## Equus caballus ICAM1 (Intercellular adhesion molecule 1)

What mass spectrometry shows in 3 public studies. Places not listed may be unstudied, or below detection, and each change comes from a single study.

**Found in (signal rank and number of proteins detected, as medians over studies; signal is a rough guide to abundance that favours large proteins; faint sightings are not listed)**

- blood serum  #11 of 23 (1 study)
- common digital extensor tendon  #1600 of 3800 (1 study)
- superficial digital flexor tendon  #1800 of 4600 (1 study)
- deep digital flexor tendon  #1800 of 3900 (1 study)
- myofibroblasts  #1700 of 3200 (1 study)